**Rbpn-5 (LD23155p) in Drosophila melanogaster**

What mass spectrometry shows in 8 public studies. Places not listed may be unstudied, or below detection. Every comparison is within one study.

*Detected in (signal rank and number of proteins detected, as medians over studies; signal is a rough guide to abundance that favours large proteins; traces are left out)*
  testis — no. 1500 of 5700 (1 study)
  prepupa — no. 2900 of 6900 (1 study)
  S2R+ cells — no. 2300 of 4200 (1 study)
  larva — no. 2700 of 5000 (1 study)
  head — no. 3700 of 5800 (2 studies, 3000 to 4300)

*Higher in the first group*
  salm knockdown vs wild type [indirect flight muscles of adult Drosophila melanogaster]: 2.2× (n=2)

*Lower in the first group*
  P. entomophila infection (16 h) vs uninfected [dissected guts of adult female Drosophila melanogaster]: 1.9× (n=5)

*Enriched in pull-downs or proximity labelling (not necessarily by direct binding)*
  MIM-Emerald pull-down vs yw control pull-down [anti-GFP pull-downs from salivary glands of third instar Drosophila melanogaster larvae]: 4.5× (n=4)